Pseudomonas aeruginosa Motility regulator (morA)

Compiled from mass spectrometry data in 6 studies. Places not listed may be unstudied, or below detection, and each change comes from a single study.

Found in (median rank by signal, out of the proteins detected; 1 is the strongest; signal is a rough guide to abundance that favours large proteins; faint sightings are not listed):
* cultured cells: #1600 of 3900 (5 studies, 470 to 2700)
* cultured cells (Pseudomonas aeruginosa with Pseudomonas phage phiKZ): #1700 of 3300 (1 study)
* cultured cells (Pseudomonas aeruginosa with Pseudomonas phage WCHPA-P1): #2000 of 3400 (1 study)

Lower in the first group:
* 24 h carbon starvation (after nitrogen starvation) vs 48 h nitrogen starvation — Pseudomonas aeruginosa UCBPP-PA14 cells in MOPS minimal medium — 1.5x (n=4)